## Proteome of human iPSC-derived neurons 48 hours after low-dose influenza A (H1N1) infection (rows 1–292 of 8177)

Neurons differentiated for 21 days from KOLF2.1J iPSCs by induced NGN2 expression were exposed for two hours to the laboratory influenza A strain A/PR/8/34 (H1N1), at one virus per ten cells. They were harvested two days later. The virus was grown in canine MDCK cells, and trypsin, which influenza needs to activate its hemagglutinin, was added to the culture medium.

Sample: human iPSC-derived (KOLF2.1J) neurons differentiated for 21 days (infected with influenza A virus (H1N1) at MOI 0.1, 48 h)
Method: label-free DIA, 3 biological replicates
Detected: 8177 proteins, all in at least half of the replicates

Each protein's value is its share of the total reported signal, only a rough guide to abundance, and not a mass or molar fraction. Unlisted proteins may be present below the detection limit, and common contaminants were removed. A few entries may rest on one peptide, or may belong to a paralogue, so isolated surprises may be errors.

| rank | gene | protein | matched species | share (%) |
| --- | --- | --- | --- | --- |
| 1 | TUBA3C/TUBA3D/TUBA1A/… | Tubulin alpha-3C chain | Homo sapiens | 8.2 |
| 2 | TUBB4B/TUBB4A/TUBB | Tubulin beta-4B chain | Homo sapiens | 4.9 |
| 3 | TUBB3/TUBB6 | Tubulin beta-3 chain | Homo sapiens | 4.7 |
| 4 | TUBA1A/TUBAL3/TUBA1B/… | Tubulin alpha-1A chain | Homo sapiens | 3.8 |
| 5 | ACTBL2/ACTC1/ACTB/… | Beta-actin-like protein 2 | Homo sapiens | 2.5 |
| 6 | H2BC5/H2BC17/H2BC11/… | Histone H2B type 1-D | Homo sapiens | 1.2 |
| 7 | TUBB | Tubulin beta chain | Homo sapiens | 1.1 |
| 8 | INA | Alpha-internexin | Homo sapiens | 1 |
| 9 | TUBB2A/TUBB2B | Tubulin beta-2A chain | Homo sapiens | 0.88 |
| 10 | CRMP1 | Dihydropyrimidinase-related protein 1 | Homo sapiens | 0.7 |
| 11 | NP | Nucleoprotein | Influenza A virus | 0.7 |
| 12 | H4C1 | Histone H4 | Homo sapiens | 0.7 |
| 13 | H2AJ/H2AX/H2AC12/… | Histone H2A.J | Homo sapiens | 0.67 |
| 14 | PPIA | Peptidyl-prolyl cis-trans isomerase A | Homo sapiens | 0.67 |
| 15 | TUBB6 | Tubulin beta-6 chain | Homo sapiens | 0.61 |
| 16 | TUBA4B | Tubulin-like protein alpha-4B | Homo sapiens | 0.6 |
| 17 | EEF1A2 | Elongation factor 1-alpha 2 | Homo sapiens | 0.57 |
| 18 | H2AZ2/H2AZ1 | Histone H2A.V | Homo sapiens | 0.56 |
| 19 | DPYSL2 | Dihydropyrimidinase-related protein 2 | Homo sapiens | 0.5 |
| 20 | GAPDH | Glyceraldehyde-3-phosphate dehydrogenase | Homo sapiens | 0.5 |
| 21 | YWHAE | 14-3-3 protein epsilon | Homo sapiens | 0.46 |
| 22 | NEFM | Neurofilament medium polypeptide | Homo sapiens | 0.44 |
| 23 | HSPA8/HSPA2 | Heat shock cognate 71 kDa protein | Homo sapiens | 0.43 |
| 24 | PRDX2 | Peroxiredoxin-2 | Homo sapiens | 0.41 |
| 25 | NEFL | Neurofilament light polypeptide | Homo sapiens | 0.41 |
| 26 | HSP90AA2P/HSP90AB1/HSP90AB2P/… | Heat shock protein HSP 90-alpha A2 | Homo sapiens | 0.4 |
| 27 | DPYSL3 | Dihydropyrimidinase-related protein 3 | Homo sapiens | 0.38 |
| 28 | MAPT | Microtubule-associated protein tau | Homo sapiens | 0.37 |
| 29 | LDHB | L-lactate dehydrogenase B chain | Homo sapiens | 0.36 |
| 30 | PRDX1 | Peroxiredoxin-1 | Homo sapiens | 0.34 |
| 31 | H3-3A/H3-4/H3C15/… | Histone H3.3 | Homo sapiens | 0.33 |
| 32 | UCHL1 | Ubiquitin carboxyl-terminal hydrolase isozyme L1 | Homo sapiens | 0.32 |
| 33 | CKB | Creatine kinase B-type | Homo sapiens | 0.3 |
| 34 | VIM | Vimentin | Homo sapiens | 0.3 |
| 35 | HNRNPA2B1 | Heterogeneous nuclear ribonucleoproteins A2/B1 | Homo sapiens | 0.29 |
| 36 | ATP5F1A | ATP synthase F(1) complex subunit alpha, mitochondrial | Homo sapiens | 0.29 |
| 37 | H1-3/H1-4/H1-2 | Histone H1.3 | Homo sapiens | 0.29 |
| 38 | MAP1B | Microtubule-associated protein 1B | Homo sapiens | 0.28 |
| 39 | ATP5F1B | ATP synthase F(1) complex subunit beta, mitochondrial | Homo sapiens | 0.27 |
| 40 | ENO2 | Gamma-enolase | Homo sapiens | 0.27 |
| 41 | CFL1/CFL2 | Cofilin-1 | Homo sapiens | 0.26 |
| 42 | PGAM1 | Phosphoglycerate mutase 1 | Homo sapiens | 0.25 |
| 43 | EEF1A1/EEF1A1P5 | Elongation factor 1-alpha 1 | Homo sapiens | 0.25 |
| 44 | GDI2 | Rab GDP dissociation inhibitor beta | Homo sapiens | 0.25 |
| 45 | SLC25A31/SLC25A5/SLC25A6/… | ADP/ATP translocase 4 | Homo sapiens | 0.24 |
| 46 | PGK1 | Phosphoglycerate kinase 1 | Homo sapiens | 0.24 |
| 47 | HNRNPA1 | Heterogeneous nuclear ribonucleoprotein A1 | Homo sapiens | 0.23 |
| 48 | YWHAZ | 14-3-3 protein zeta/delta | Homo sapiens | 0.23 |
| 49 | PKM | Pyruvate kinase PKM | Homo sapiens | 0.22 |
| 50 | ACOT7 | Cytosolic acyl coenzyme A thioester hydrolase | Homo sapiens | 0.22 |
| 51 | PRDX5 | Peroxiredoxin-5, mitochondrial | Homo sapiens | 0.22 |
| 52 | RTN1 | Reticulon-1 | Homo sapiens | 0.22 |
| 53 | NS | Non-structural protein 1 | Influenza A virus | 0.21 |
| 54 | PFN1 | Profilin-1 | Homo sapiens | 0.21 |
| 55 | IDH2 | Isocitrate dehydrogenase [NADP], mitochondrial | Homo sapiens | 0.21 |
| 56 | GDI1 | Rab GDP dissociation inhibitor alpha | Homo sapiens | 0.21 |
| 57 | MAP1LC3B2/MAP1LC3B/MAP1LC3A | Microtubule-associated protein 1 light chain 3 beta 2 | Homo sapiens | 0.2 |
| 58 | MDH1 | Malate dehydrogenase, cytoplasmic | Homo sapiens | 0.2 |
| 59 | GNB1/GNB2 | Guanine nucleotide-binding protein G(I)/G(S)/G(T) subunit beta-1 | Homo sapiens | 0.2 |
| 60 | HNRNPK | Heterogeneous nuclear ribonucleoprotein K | Homo sapiens | 0.19 |
| 61 | ATP5MG | ATP synthase F(0) complex subunit g, mitochondrial | Homo sapiens | 0.19 |
| 62 | DPYSL5 | Dihydropyrimidinase-related protein 5 | Homo sapiens | 0.19 |
| 63 | DCX | Neuronal migration protein doublecortin | Homo sapiens | 0.19 |
| 64 | ATP1A3 | Sodium/potassium-transporting ATPase subunit alpha-3 | Homo sapiens | 0.18 |
| 65 | UBA1 | Ubiquitin-like modifier-activating enzyme 1 | Homo sapiens | 0.17 |
| 66 | HSP90AA1 | Heat shock protein HSP 90-alpha | Homo sapiens | 0.17 |
| 67 | CLTC/CLTCL1 | Clathrin heavy chain 1 | Homo sapiens | 0.17 |
| 68 | ENO1 | Alpha-enolase | Homo sapiens | 0.16 |
| 69 | XPNPEP3 | Xaa-Pro aminopeptidase 3 | Homo sapiens | 0.16 |
| 70 | ARF5 | ADP-ribosylation factor 5 | Homo sapiens | 0.16 |
| 71 | MDH2 | Malate dehydrogenase, mitochondrial | Homo sapiens | 0.16 |
| 72 | FSCN1 | Fascin | Homo sapiens | 0.16 |
| 73 | IDH1 | Isocitrate dehydrogenase [NADP] cytoplasmic | Homo sapiens | 0.16 |
| 74 | ATP5MF | ATP synthase F(0) complex subunit f, mitochondrial | Homo sapiens | 0.15 |
| 75 | GNAO1 | Guanine nucleotide-binding protein G(o) subunit alpha | Homo sapiens | 0.15 |
| 76 | UBA52/RPS27A/UBB/… | Ubiquitin-ribosomal protein eL40 fusion protein | Homo sapiens | 0.15 |
| 77 | PRPH | Peripherin | Homo sapiens | 0.15 |
| 78 | HA | Hemagglutinin | Influenza A virus | 0.14 |
| 79 | TPI1 | Triosephosphate isomerase | Homo sapiens | 0.14 |
| 80 | VDAC2 | Non-selective voltage-gated ion channel VDAC2 | Homo sapiens | 0.14 |
| 81 | TKT | Transketolase | Homo sapiens | 0.14 |
| 82 | RAB1A/RAB1B | Ras-related protein Rab-1A | Homo sapiens | 0.14 |
| 83 | YWHAQ | 14-3-3 protein theta | Homo sapiens | 0.13 |
| 84 | ATP1B1 | Sodium/potassium-transporting ATPase subunit beta-1 | Homo sapiens | 0.13 |
| 85 | VAT1 | Synaptic vesicle membrane protein VAT-1 homolog | Homo sapiens | 0.13 |
| 86 | EIF4A1 | Eukaryotic initiation factor 4A-I | Homo sapiens | 0.13 |
| 87 | PEBP1 | Phosphatidylethanolamine-binding protein 1 | Homo sapiens | 0.13 |
| 88 | EEF2 | Elongation factor 2 | Homo sapiens | 0.13 |
| 89 | SLC25A3 | Solute carrier family 25 member 3 | Homo sapiens | 0.12 |
| 90 | EDIL3 | EGF-like repeat and discoidin I-like domain-containing protein 3 | Homo sapiens | 0.12 |
| 91 | GSTP1 | Glutathione S-transferase P | Homo sapiens | 0.12 |
| 92 | NCAM1 | Neural cell adhesion molecule 1 | Homo sapiens | 0.12 |
| 93 | PARK7 | Parkinson disease protein 7 | Homo sapiens | 0.12 |
| 94 | STXBP1 | Syntaxin-binding protein 1 | Homo sapiens | 0.12 |
| 95 | HNRNPU | Heterogeneous nuclear ribonucleoprotein U | Homo sapiens | 0.12 |
| 96 | VDAC1 | Non-selective voltage-gated ion channel VDAC1 | Homo sapiens | 0.12 |
| 97 | RBP1 | Retinol-binding protein 1 | Homo sapiens | 0.12 |
| 98 | VDAC3 | Non-selective voltage-gated ion channel VDAC3 | Homo sapiens | 0.11 |
| 99 | RAC3/RAC2/RAC1 | Ras-related C3 botulinum toxin substrate 3 | Homo sapiens | 0.11 |
| 100 | MIF | Macrophage migration inhibitory factor | Homo sapiens | 0.11 |
| 101 | YWHAG | 14-3-3 protein gamma | Homo sapiens | 0.11 |
| 102 | RAN | GTP-binding nuclear protein Ran | Homo sapiens | 0.11 |
| 103 | HK1 | Hexokinase-1 | Homo sapiens | 0.11 |
| 104 | PPP2R1A | Serine/threonine-protein phosphatase 2A 65 kDa regulatory subunit A alpha isoform | Homo sapiens | 0.11 |
| 105 | HSP90B1 | Endoplasmin | Homo sapiens | 0.11 |
| 106 | GPI | Glucose-6-phosphate isomerase | Homo sapiens | 0.11 |
| 107 | VCP | Transitional endoplasmic reticulum ATPase | Homo sapiens | 0.11 |
| 108 | HNRNPD | Heterogeneous nuclear ribonucleoprotein D0 | Homo sapiens | 0.11 |
| 109 | H1-5 | Histone H1.5 | Homo sapiens | 0.11 |
| 110 | MT-CO2 | Cytochrome c oxidase subunit 2 | Homo sapiens | 0.11 |
| 111 | ALDOA | Fructose-bisphosphate aldolase A | Homo sapiens | 0.11 |
| 112 | HSPA6/HSPA7 | Heat shock 70 kDa protein 6 | Homo sapiens | 0.1 |
| 113 | MACROH2A2 | Core histone macro-H2A.2 | Homo sapiens | 0.1 |
| 114 | DPYSL4 | Dihydropyrimidinase-related protein 4 | Homo sapiens | 0.1 |
| 115 | PDIA3 | Protein disulfide-isomerase A3 | Homo sapiens | 0.1 |
| 116 | ACAT2 | Acetyl-CoA acetyltransferase, cytosolic | Homo sapiens | 0.1 |
| 117 | PRDX3 | Thioredoxin-dependent peroxide reductase, mitochondrial | Homo sapiens | 0.1 |
| 118 | KIF20B | Kinesin-like protein KIF20B | Homo sapiens | 0.1 |
| 119 | PYGM/PYGL/PYGB | Glycogen phosphorylase, muscle form | Homo sapiens | 0.099 |
| 120 | RAB6A | Ras-related protein Rab-6A | Homo sapiens | 0.098 |
| 121 | RAB10 | Ras-related protein Rab-10 | Homo sapiens | 0.098 |
| 122 | RTN4 | Reticulon-4 | Homo sapiens | 0.098 |
| 123 | RPL27A | Large ribosomal subunit protein uL15 | Homo sapiens | 0.097 |
| 124 | PAFAH1B3 | Platelet-activating factor acetylhydrolase IB subunit alpha1 | Homo sapiens | 0.097 |
| 125 | RUFY3 | Protein RUFY3 | Homo sapiens | 0.096 |
| 126 | CCT8 | T-complex protein 1 subunit theta | Homo sapiens | 0.096 |
| 127 | CAND1 | Cullin-associated NEDD8-dissociated protein 1 | Homo sapiens | 0.096 |
| 128 | ATP5PO | ATP synthase peripheral stalk subunit OSCP, mitochondrial | Homo sapiens | 0.096 |
| 129 | DYNC1H1 | Cytoplasmic dynein 1 heavy chain 1 | Homo sapiens | 0.093 |
| 130 | GOT2 | Aspartate aminotransferase, mitochondrial | Homo sapiens | 0.092 |
| 131 | KATNAL2 | Katanin p60 ATPase-containing subunit A-like 2 | Homo sapiens | 0.092 |
| 132 | HNRNPA3 | Heterogeneous nuclear ribonucleoprotein A3 | Homo sapiens | 0.092 |
| 133 | AKR1A1 | Aldo-keto reductase family 1 member A1 | Homo sapiens | 0.092 |
| 134 | HSPA5 | Endoplasmic reticulum chaperone BiP | Homo sapiens | 0.092 |
| 135 | ACLY | ATP-citrate synthase | Homo sapiens | 0.091 |
| 136 | COTL1 | Coactosin-like protein | Homo sapiens | 0.09 |
| 137 | CTSD | Cathepsin D | Homo sapiens | 0.09 |
| 138 | SNCG | Gamma-synuclein | Homo sapiens | 0.09 |
| 139 | RAB2A/RAB2B | Ras-related protein Rab-2A | Homo sapiens | 0.089 |
| 140 | MATR3 | Matrin-3 | Homo sapiens | 0.089 |
| 141 | RAB7A | Ras-related protein Rab-7a | Homo sapiens | 0.089 |
| 142 | HNRNPC | Heterogeneous nuclear ribonucleoproteins C1/C2 | Homo sapiens | 0.089 |
| 143 | HSPD1 | 60 kDa heat shock protein, mitochondrial | Homo sapiens | 0.088 |
| 144 | CNTN1 | Contactin-1 | Homo sapiens | 0.088 |
| 145 | SARS1 | Serine--tRNA ligase, cytoplasmic | Homo sapiens | 0.087 |
| 146 | EEF1G | Elongation factor 1-gamma | Homo sapiens | 0.086 |
| 147 | DDX39B | Spliceosome RNA helicase DDX39B | Homo sapiens | 0.086 |
| 148 | PGD | 6-phosphogluconate dehydrogenase, decarboxylating | Homo sapiens | 0.085 |
| 149 | ATP5F1C | ATP synthase F(1) complex subunit gamma, mitochondrial | Homo sapiens | 0.085 |
| 150 | TUBB4A | Tubulin beta-4A chain | Homo sapiens | 0.084 |
| 151 | NIPSNAP1 | Protein NipSnap homolog 1 | Homo sapiens | 0.084 |
| 152 | PFN2 | Profilin-2 | Homo sapiens | 0.084 |
| 153 | FABP5 | Fatty acid-binding protein 5 | Homo sapiens | 0.084 |
| 154 | ARF4 | ADP-ribosylation factor 4 | Homo sapiens | 0.083 |
| 155 | PHB2 | Prohibitin-2 | Homo sapiens | 0.083 |
| 156 | RPS9 | Small ribosomal subunit protein uS4 | Homo sapiens | 0.083 |
| 157 | PLD3 | 5'-3' exonuclease PLD3 | Homo sapiens | 0.083 |
| 158 | NME2/NME2P1 | Nucleoside diphosphate kinase B | Homo sapiens | 0.082 |
| 159 | SLC25A6/SLC25A4 | ADP/ATP translocase 3 | Homo sapiens | 0.082 |
| 160 | PPIB | Peptidyl-prolyl cis-trans isomerase B | Homo sapiens | 0.082 |
| 161 | CCT3 | T-complex protein 1 subunit gamma | Homo sapiens | 0.082 |
| 162 | NPM1 | Nucleophosmin | Homo sapiens | 0.082 |
| 163 | LDHA | L-lactate dehydrogenase A chain | Homo sapiens | 0.081 |
| 164 | VAT1L | Synaptic vesicle membrane protein VAT-1 homolog-like | Homo sapiens | 0.081 |
| 165 | AK1 | Adenylate kinase isoenzyme 1 | Homo sapiens | 0.081 |
| 166 | MAP2 | Microtubule-associated protein 2 | Homo sapiens | 0.08 |
| 167 | CS | Citrate synthase, mitochondrial | Homo sapiens | 0.079 |
| 168 | NSF | Vesicle-fusing ATPase | Homo sapiens | 0.079 |
| 169 | WDR1 | WD repeat-containing protein 1 | Homo sapiens | 0.079 |
| 170 | HSPE1 | 10 kDa heat shock protein, mitochondrial | Homo sapiens | 0.078 |
| 171 | CKMT1A | Creatine kinase U-type, mitochondrial | Homo sapiens | 0.078 |
| 172 | RPL14 | Large ribosomal subunit protein eL14 | Homo sapiens | 0.078 |
| 173 | DCLK1 | Serine/threonine-protein kinase DCLK1 | Homo sapiens | 0.077 |
| 174 | TCP1 | T-complex protein 1 subunit alpha | Homo sapiens | 0.077 |
| 175 | USP5 | Ubiquitin carboxyl-terminal hydrolase 5 | Homo sapiens | 0.077 |
| 176 | KIF5B/KIF5A/KIF5C | Kinesin-1 heavy chain | Homo sapiens | 0.077 |
| 177 | RPL4 | Large ribosomal subunit protein uL4 | Homo sapiens | 0.076 |
| 178 | DDX5 | Probable ATP-dependent RNA helicase DDX5 | Homo sapiens | 0.075 |
| 179 | STIP1 | Stress-induced-phosphoprotein 1 | Homo sapiens | 0.075 |
| 180 | DNM1 | Dynamin-1 | Homo sapiens | 0.075 |
| 181 | RPL6 | Large ribosomal subunit protein eL6 | Homo sapiens | 0.075 |
| 182 | CRABP1 | Cellular retinoic acid-binding protein 1 | Homo sapiens | 0.074 |
| 183 | FASN | Fatty acid synthase | Homo sapiens | 0.074 |
| 184 | TUBAL3 | Tubulin alpha chain-like 3 | Homo sapiens | 0.074 |
| 185 | TUFM | Elongation factor Tu, mitochondrial | Homo sapiens | 0.073 |
| 186 | DNM2/DNM3 | Dynamin-2 | Homo sapiens | 0.073 |
| 187 | CCT5 | T-complex protein 1 subunit epsilon | Homo sapiens | 0.073 |
| 188 | PFKM | ATP-dependent 6-phosphofructokinase, muscle type | Homo sapiens | 0.073 |
| 189 | ATP6V1A | V-type proton ATPase catalytic subunit A | Homo sapiens | 0.072 |
| 190 | PPP2CB/PPP2CA | Serine/threonine-protein phosphatase 2A catalytic subunit beta isoform | Homo sapiens | 0.072 |
| 191 | CLIC1 | Chloride intracellular channel protein 1 | Homo sapiens | 0.072 |
| 192 | PCBP2 | Poly(rC)-binding protein 2 | Homo sapiens | 0.072 |
| 193 | RPS16 | Small ribosomal subunit protein uS9 | Homo sapiens | 0.072 |
| 194 | RPS10/RPS10P5 | Small ribosomal subunit protein eS10 | Homo sapiens | 0.072 |
| 195 | CAPZA2 | F-actin-capping protein subunit alpha-2 | Homo sapiens | 0.071 |
| 196 | MACROH2A1 | Core histone macro-H2A.1 | Homo sapiens | 0.071 |
| 197 | RPS18 | Small ribosomal subunit protein uS13 | Homo sapiens | 0.071 |
| 198 | L1CAM | Neural cell adhesion molecule L1 | Homo sapiens | 0.071 |
| 199 | HSPA4 | Heat shock 70 kDa protein 4 | Homo sapiens | 0.071 |
| 200 | AKR1B1 | Aldo-keto reductase family 1 member B1 | Homo sapiens | 0.071 |
| 201 | STRBP | Spermatid perinuclear RNA-binding protein | Homo sapiens | 0.07 |
| 202 | IGF2BP1 | Insulin-like growth factor 2 mRNA-binding protein 1 | Homo sapiens | 0.07 |
| 203 | CAP1 | Adenylyl cyclase-associated protein 1 | Homo sapiens | 0.07 |
| 204 | KPNB1 | Importin subunit beta-1 | Homo sapiens | 0.07 |
| 205 | PTGES3 | Prostaglandin E synthase 3 | Homo sapiens | 0.07 |
| 206 | RAB5C | Ras-related protein Rab-5C | Homo sapiens | 0.07 |
| 207 | STMN1 | Stathmin | Homo sapiens | 0.069 |
| 208 | ARF3/ARF1 | ADP-ribosylation factor 3 | Homo sapiens | 0.069 |
| 209 | KRAS | GTPase KRas | Homo sapiens | 0.069 |
| 210 | UBE2N | Ubiquitin-conjugating enzyme E2 N | Homo sapiens | 0.068 |
| 211 | SRSF1 | Serine/arginine-rich splicing factor 1 | Homo sapiens | 0.068 |
| 212 | ATP6V1B2 | V-type proton ATPase subunit B, brain isoform | Homo sapiens | 0.068 |
| 213 | CYB5R3 | NADH-cytochrome b5 reductase 3 | Homo sapiens | 0.068 |
| 214 | EPB41L1/EPB41L3/EPB41 | Band 4.1-like protein 1 | Homo sapiens | 0.067 |
| 215 | ADD2 | Beta-adducin | Homo sapiens | 0.067 |
| 216 | CCT4 | T-complex protein 1 subunit delta | Homo sapiens | 0.067 |
| 217 | YWHAH | 14-3-3 protein eta | Homo sapiens | 0.067 |
| 218 | SEPTIN3 | Neuronal-specific septin-3 | Homo sapiens | 0.066 |
| 219 | PHGDH | D-3-phosphoglycerate dehydrogenase | Homo sapiens | 0.066 |
| 220 | RAB11A/RAB11B | Ras-related protein Rab-11A | Homo sapiens | 0.066 |
| 221 | NAPB | Beta-soluble NSF attachment protein | Homo sapiens | 0.065 |
| 222 | SEPTIN11/SEPTIN8/SEPTIN6 | Septin-11 | Homo sapiens | 0.065 |
| 223 | NPEPPS/NPEPPSL1 | Puromycin-sensitive aminopeptidase | Homo sapiens | 0.065 |
| 224 | HNRNPH1 | Heterogeneous nuclear ribonucleoprotein H | Homo sapiens | 0.063 |
| 225 | PRKAR2B | cAMP-dependent protein kinase type II-beta regulatory subunit | Homo sapiens | 0.063 |
| 226 | HNRNPM | Heterogeneous nuclear ribonucleoprotein M | Homo sapiens | 0.063 |
| 227 | CCT2 | T-complex protein 1 subunit beta | Homo sapiens | 0.063 |
| 228 | PRKACB/PRKACA | cAMP-dependent protein kinase catalytic subunit beta | Homo sapiens | 0.063 |
| 229 | ACTR2 | Actin-related protein 2 | Homo sapiens | 0.062 |
| 230 | PCBP1 | Poly(rC)-binding protein 1 | Homo sapiens | 0.062 |
| 231 | MAPRE2 | Microtubule-associated protein RP/EB family member 2 | Homo sapiens | 0.062 |
| 232 | SCRN1 | Secernin-1 | Homo sapiens | 0.062 |
| 233 | FUS | RNA-binding protein FUS | Homo sapiens | 0.062 |
| 234 | RAB3D/RAB3B/RAB3C | Ras-related protein Rab-3D | Homo sapiens | 0.061 |
| 235 | HSPA9 | Stress-70 protein, mitochondrial | Homo sapiens | 0.061 |
| 236 | THY1 | Thy-1 membrane glycoprotein | Homo sapiens | 0.061 |
| 237 | RPS3 | Small ribosomal subunit protein uS3 | Homo sapiens | 0.061 |
| 238 | SYT2/SYT1/SYT5 | Synaptotagmin-2 | Homo sapiens | 0.061 |
| 239 | CORO1C | Coronin-1C | Homo sapiens | 0.06 |
| 240 | RPS8 | Small ribosomal subunit protein eS8 | Homo sapiens | 0.06 |
| 241 | RPS25 | Small ribosomal subunit protein eS25 | Homo sapiens | 0.06 |
| 242 | SRSF3 | Serine/arginine-rich splicing factor 3 | Homo sapiens | 0.06 |
| 243 | PDIA6 | Protein disulfide-isomerase A6 | Homo sapiens | 0.06 |
| 244 | CANX | Calnexin | Homo sapiens | 0.059 |
| 245 | MAPRE3 | Microtubule-associated protein RP/EB family member 3 | Homo sapiens | 0.059 |
| 246 | HYOU1 | Hypoxia up-regulated protein 1 | Homo sapiens | 0.059 |
| 247 | PSMA7 | Proteasome subunit alpha type-7 | Homo sapiens | 0.058 |
| 248 | MYO5A | Unconventional myosin-Va | Homo sapiens | 0.058 |
| 249 | SEPTIN7 | Septin-7 | Homo sapiens | 0.058 |
| 250 | TAGLN3 | Transgelin-3 | Homo sapiens | 0.058 |
| 251 | KLC1/KLC2 | Kinesin light chain 1 | Homo sapiens | 0.058 |
| 252 | HNRNPR | Heterogeneous nuclear ribonucleoprotein R | Homo sapiens | 0.057 |
| 253 | RPL7 | Large ribosomal subunit protein uL30 | Homo sapiens | 0.057 |
| 254 | RAB14 | Ras-related protein Rab-14 | Homo sapiens | 0.057 |
| 255 | ST13P5/ST13 | Putative protein FAM10A5 | Homo sapiens | 0.057 |
| 256 | MAPRE1 | Microtubule-associated protein RP/EB family member 1 | Homo sapiens | 0.057 |
| 257 | RPL13 | Large ribosomal subunit protein eL13 | Homo sapiens | 0.057 |
| 258 | UBE2V2 | Ubiquitin-conjugating enzyme E2 variant 2 | Homo sapiens | 0.056 |
| 259 | CNDP2 | Cytosolic non-specific dipeptidase | Homo sapiens | 0.056 |
| 260 | ACO2 | Aconitate hydratase, mitochondrial | Homo sapiens | 0.055 |
| 261 | CYRIB | CYFIP-related Rac1 interactor B | Homo sapiens | 0.055 |
| 262 | RALB/RALA | Ras-related protein Ral-B | Homo sapiens | 0.055 |
| 263 | ARPC4 | Actin-related protein 2/3 complex subunit 4 | Homo sapiens | 0.055 |
| 264 | COX7A2 | Cytochrome c oxidase subunit 7A2, mitochondrial | Homo sapiens | 0.055 |
| 265 | RPL27 | Large ribosomal subunit protein eL27 | Homo sapiens | 0.055 |
| 266 | RPS13 | Small ribosomal subunit protein uS15 | Homo sapiens | 0.055 |
| 267 | YWHAB | 14-3-3 protein beta/alpha | Homo sapiens | 0.054 |
| 268 | ATP5PB | ATP synthase peripheral stalk subunit b, mitochondrial | Homo sapiens | 0.054 |
| 269 | AHCY | Adenosylhomocysteinase | Homo sapiens | 0.054 |
| 270 | NONO | Non-POU domain-containing octamer-binding protein | Homo sapiens | 0.054 |
| 271 | CAPZA1 | F-actin-capping protein subunit alpha-1 | Homo sapiens | 0.053 |
| 272 | GLOD4 | Glyoxalase domain-containing protein 4 | Homo sapiens | 0.053 |
| 273 | RPS7 | Small ribosomal subunit protein eS7 | Homo sapiens | 0.053 |
| 274 | ELAVL4 | ELAV-like protein 4 | Homo sapiens | 0.053 |
| 275 | NANS | N-acetylneuraminate-9-phosphate synthase | Homo sapiens | 0.053 |
| 276 | GANAB | Neutral alpha-glucosidase AB | Homo sapiens | 0.052 |
| 277 | PRDX6 | Peroxiredoxin-6 | Homo sapiens | 0.052 |
| 278 | RPS14 | Small ribosomal subunit protein uS11 | Homo sapiens | 0.052 |
| 279 | SFPQ | Splicing factor, proline- and glutamine-rich | Homo sapiens | 0.052 |
| 280 | DLST | Dihydrolipoyllysine-residue succinyltransferase component of 2-oxoglutarate dehydrogenase complex, mitochondrial | Homo sapiens | 0.052 |
| 281 | RPS4X/RPS4Y2 | Small ribosomal subunit protein eS4, X isoform | Homo sapiens | 0.052 |
| 282 | CCT6A | T-complex protein 1 subunit zeta | Homo sapiens | 0.052 |
| 283 | RHOA/RHOC/RHOB | Transforming protein RhoA | Homo sapiens | 0.052 |
| 284 | ALDH7A1 | Alpha-aminoadipic semialdehyde dehydrogenase | Homo sapiens | 0.052 |
| 285 | MGST3 | Glutathione S-transferase 3, mitochondrial | Homo sapiens | 0.051 |
| 286 | CXADR | Coxsackievirus and adenovirus receptor | Homo sapiens | 0.051 |
| 287 | RACK1 | Small ribosomal subunit protein RACK1 | Homo sapiens | 0.051 |
| 288 | HNRNPDL | Heterogeneous nuclear ribonucleoprotein D-like | Homo sapiens | 0.051 |
| 289 | SERPINB9 | Serpin B9 | Homo sapiens | 0.051 |
| 290 | RTN3 | Reticulon-3 | Homo sapiens | 0.051 |
| 291 | ATP6V1E1 | V-type proton ATPase subunit E 1 | Homo sapiens | 0.051 |
| 292 | PHB1 | Prohibitin 1 | Homo sapiens | 0.05 |

The viral nucleoprotein, which coats the influenza RNA genome, ranks among the most abundant proteins in these cultures. This shows that viral protein was produced or delivered in large amounts even at a low dose. Apart from it, the top of the list is a typical neuronal proteome of tubulins, neurofilaments, tau and CRMP proteins.